**Pseudomonas aeruginosa Putative transcriptional regulator, AsnC family (PA14_58510)**

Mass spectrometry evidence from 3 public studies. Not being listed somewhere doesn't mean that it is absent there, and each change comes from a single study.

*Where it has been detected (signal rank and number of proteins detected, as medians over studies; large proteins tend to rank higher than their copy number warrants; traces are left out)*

* cultured cells — no. 1500 of 3300 (2 studies, 1000 to 2100)

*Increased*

* 6 h vs 1 h of growth [Pseudomonas aeruginosa PA14 liquid cultures]: 3.7× (n=4)
* 10 h vs 1 h of growth [Pseudomonas aeruginosa PA14 liquid cultures]: 5× (n=4)